== Gallus gallus non-specific serine/threonine protein kinase (LOC101750560) ==

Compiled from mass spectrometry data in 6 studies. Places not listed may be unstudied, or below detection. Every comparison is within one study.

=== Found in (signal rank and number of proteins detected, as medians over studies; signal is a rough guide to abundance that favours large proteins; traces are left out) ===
• midbrain — no. 1800 of 5800 (1 study)
• embryonic fibroblasts — no. 1500 of 2300 (1 study)
• chondrogenic micromass culture — no. 2600 of 5900 (1 study)
• DT40 cells — no. 2600 of 4100 (1 study)
• bursa of Fabricius (Gallus gallus with Reticuloendotheliosis virus) — no. 3200 of 5600 (1 study)
• liver — no. 3400 of 5300 (1 study)